== Mus musculus Lyrm7 (Complex III assembly factor LYRM7) ==

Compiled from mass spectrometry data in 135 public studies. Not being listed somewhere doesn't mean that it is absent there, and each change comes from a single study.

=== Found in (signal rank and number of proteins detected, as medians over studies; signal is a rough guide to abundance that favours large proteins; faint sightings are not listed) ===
* astrocytes	rank 810 of 6800 (2 studies, 460 to 1200)
* cortex	rank 880 of 6700 (1 study)
* right ventricle	rank 1200 of 4800 (4 studies, 1000 to 2000)
* left ventricle	rank 1200 of 4700 (6 studies, 1000 to 2000)
* brown adipose tissue	rank 1400 of 6000 (5 studies, 990 to 2000)
* cardiomyocytes	rank 1400 of 5800 (2 studies, 750 to 2100)
* heart	rank 1300 of 4200 (25 studies, middle half 1100 to 1700)
* intestinal crypts	rank 1400 of 4100 (1 study)
* heart left ventricle	rank 1200 of 2900 (3 studies, 880 to 1700)
* left atrium	rank 1800 of 5300 (2 studies, 1600 to 2000)
* sperm	rank 1600 of 4200 (3 studies, 1300 to 2600)
* hepatocytes	rank 2100 of 5300 (2 studies, 880 to 3300)
* spinal cord stem cell cultures	rank 2500 of 7700 (1 study)
* skeletal muscle	rank 2300 of 6500 (3 studies, 2300 to 3400)
* right atrium	rank 2300 of 5500 (2 studies, 2200 to 2500)
* soleus muscle	rank 2200 of 4800 (5 studies, 770 to 3000)
* dentate gyrus	rank 2400 of 4700 (1 study)
* primary hepatocytes	rank 2500 of 4900 (2 studies, 1700 to 3200)
* gastrocnemius muscle	rank 2400 of 4100 (3 studies, 1900 to 3000)
* small intestine	rank 3200 of 6900 (1 study)
* hypothalamus	rank 3200 of 6700 (4 studies, 2100 to 4000)
* frontal cortex	rank 2600 of 4200 (1 study)
* hippocampus	rank 3100 of 6100 (10 studies, middle half 2000 to 4300)
* hematopoietic progenitor cells	rank 3300 of 6600 (1 study)
* cortical neurons	rank 3600 of 7300 (2 studies, 2900 to 4200)
* quadriceps muscle	rank 2900 of 4700 (2 studies, 2700 to 3100)
* hippocampal neurons	rank 3900 of 8000 (1 study)
* kidney	rank 3700 of 7100 (6 studies, 920 to 5100)
* BV-2 cells	rank 4000 of 8100 (1 study)
* glomerulus	rank 3900 of 7400 (2 studies, 3400 to 4300)
* subcutaneous adipose tissue	rank 4300 of 8700 (1 study)
* visceral adipose tissue	rank 4300 of 8700 (1 study)
* adipose tissue	rank 3800 of 6500 (1 study)
* kidney tubules	rank 3800 of 6600 (1 study)
* brain	rank 3800 of 6300 (18 studies, middle half 3200 to 4500)
* liver	rank 3900 of 6500 (14 studies, middle half 3500 to 4300)
* cerebral cortex	rank 4000 of 6800 (3 studies, 2600 to 4900)
* pancreas	rank 4400 of 7900 (1 study)
* pancreatic islets	rank 4300 of 7000 (2 studies, 2900 to 5700)
* CD8+ T cells	rank 4600 of 7900 (1 study)
* striatum	rank 4200 of 6700 (2 studies, 3300 to 5200)
* colon epithelial cells	rank 4400 of 7300 (2 studies, 4400 to 4500)
* microglia	rank 4200 of 6300 (1 study)
* prefrontal cortex	rank 4300 of 6400 (1 study)
* lymph node T cells	rank 4600 of 7000 (1 study)
* thalamus	rank 5300 of 8800 (1 study)

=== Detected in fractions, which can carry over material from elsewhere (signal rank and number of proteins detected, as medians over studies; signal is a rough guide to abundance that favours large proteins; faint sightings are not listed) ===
* heart, mitochondria	rank 350 of 1200 (1 study)
* brown adipocytes, mitochondria	rank 910 of 3200 (1 study)
* kidney, nuclear extract	rank 1600 of 7200 (1 study)

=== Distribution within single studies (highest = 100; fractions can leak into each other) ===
* left ventricle 100, right ventricle 89, left atrium 29, right atrium 19
* BV-2 cells 100, cultured microglia 31, microglia 9
* brain 100, kidney 79, liver 57
* heart 100, skeletal muscle 41, kidney 32, liver 22, down to brain 21

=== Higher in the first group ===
* activated vs naive — primary B cells from mouse lymph nodes — 1.6× (n=3)
* anti-IgM + anti-CD40 + IL-4 (40 h) vs naive — B cells purified from lymph nodes of adult C57BL/6 mice — 2.2× (n=3)
* FOXO inhibitor vs none, both under mTOR inhibitor for 5 days — single pre-implantation mouse embryos — 2.2× (n=4)
* 4 weeks vs 1 week of age — brain of C57BL/6J mice — 1.8× (n=9)
* CMTR1 conditional knockout (Emx1-Cre) vs wild type — hippocampus of 10-week-old male mice — 1.5× (n=4)
* 4 weeks vs 1 week of age — kidney of C57BL/6J mice — 2.6× (n=10)
* cold (5 °C) vs thermoneutral (30 °C), 3 weeks — liver of male C57BL/6J mice — 1.5× (n=8)
* HCC recurrence vs no recurrence — distant normal liver tissue of mice with hepatocellular carcinoma — 1.6× (n=7)
* overfeeding-induced obesity vs ad libitum obesity — conditioned medium from ex vivo cultured perigonadal adipose tissue of adult male C57BL/6J mice — 2.9× (n=5)
* Mfn2 knockout vs control, at 8 weeks — YFP-high sorted Purkinje neurons of mice — 1.7× (n=3)
* cold (5 °C) vs thermoneutral (30 °C), 3 weeks — subcutaneous white adipose tissue of male C57BL/6J mice — 5.5× (n=5)

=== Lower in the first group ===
* FOXK1 overexpression vs empty vector, both activated with CD3/CD28 for 48 h — primary CD4+ T cells from mice transduced with a Foxk1 vector vs primary CD4+ T cells from mice transduced with an empty vector — 1.5× (n=4)
* Usp30 knockout vs wild type, IL-2 maintained — in vitro activated cytotoxic T lymphocytes from mouse, maintained in IL-2 — 4.4× (n=4)
* Usp30 knockout vs wild type, both restimulated with anti-CD3 for 4.5 h — in vitro activated cytotoxic T lymphocytes from mouse, maintained in IL-2 — 4.1× (n=4)
* Usp30 knockout vs wild type, both restimulated with anti-CD3 for 4.5 h plus cycloheximide — in vitro activated cytotoxic T lymphocytes from mouse, maintained in IL-2 — 3.8× (n=4)
* Mterf4 knockout vs control — Percoll-purified mitochondria from hearts of mice — 1.6× (n=4)
* Lrpprc knockout vs control — Percoll-purified mitochondria from hearts of mice — quantified only in Lrpprc control (n=3)
* C26 tumour-bearing cachexia vs PBS control, both vehicle-treated — liver of adult male CD2F1 mice — 1.5× (n=4)
* cerulein-induced acute pancreatitis vs sham — pancreas of mice — 1.5× (n=6)
* Pkp2 conditional knockout vs control — right ventricle of mice — 1.8× (n=5)

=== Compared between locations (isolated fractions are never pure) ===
* kidney vs liver, ZT4 — Mus musculus nuclear extract — 4.2× higher (n=3)
* kidney vs liver, ZT7 — Mus musculus nuclear extract — 4× higher (n=3)
* left atrium vs left ventricle — heart tissue of mice — 3.4× lower (n=3)
* liver vs brain — Mus musculus — 1.8× lower (n=2)
* lung vs kidney — Mus musculus — quantified only in kidney (n=3)
* right atrium vs right ventricle — heart tissue of mice — 4.6× lower (n=3)